Title: DDB1, DNA damage-binding protein 1 in Macaca mulatta

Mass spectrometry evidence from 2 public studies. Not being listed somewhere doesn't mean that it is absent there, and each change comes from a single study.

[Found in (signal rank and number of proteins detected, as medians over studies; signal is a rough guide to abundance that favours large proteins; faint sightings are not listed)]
• adrenal gland  #400 of 7100 (1 study)
• thymus  #460 of 6800 (1 study)
• pituitary gland  #570 of 7200 (1 study)
• seminal plasma  #340 of 1600 (1 study)
• spleen  #670 of 6400 (1 study)
• fallopian tube  #750 of 6400 (1 study)
• aortic arch  #680 of 4800 (1 study)
• uterus  #780 of 4800 (1 study)
• ileocecum  #830 of 5300 (1 study)
• kidney  #920 of 5900 (1 study)
• carotid artery  #800 of 4500 (1 study)
• ovary  #820 of 4400 (1 study)
• lung  #980 of 6200 (1 study)
• cecum  #1000 of 6500 (1 study)
• stomach  #1000 of 6600 (1 study)
• hypothalamus  #1000 of 6100 (1 study)
• supramarginal gyrus  #1000 of 6200 (1 study)
• liver  #910 of 4900 (1 study)
• superior temporal gyrus  #1000 of 6000 (1 study)
• skin of back  #980 of 5300 (1 study)
• thyroid gland  #990 of 5000 (1 study)
• frontal pole  #1100 of 6000 (1 study)
• duodenum  #1100 of 5900 (1 study)
• facial skin  #860 of 3400 (1 study)
• pancreas  #1100 of 5300 (1 study)
• femoral artery  #930 of 3500 (1 study)
• hippocampus  #1200 of 5800 (1 study)
• femoral vein  #930 of 3300 (1 study)
• heart  #970 of 3300 (1 study)